== Xenopus laevis psma6.L Proteasome subunit alpha type ==

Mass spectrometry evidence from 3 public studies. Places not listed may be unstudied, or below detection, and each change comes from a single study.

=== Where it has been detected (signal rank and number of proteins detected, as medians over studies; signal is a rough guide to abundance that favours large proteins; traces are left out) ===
• oocytes [rank 150 of 5100 (1 study)]

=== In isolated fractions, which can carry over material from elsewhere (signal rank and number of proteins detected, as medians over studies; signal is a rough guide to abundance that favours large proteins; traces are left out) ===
• egg extract, sucrose gradient fraction [rank 12 of 2000 (1 study)]
• D11 blastomere, aspirated subcellular portion [rank 160 of 1200 (1 study)]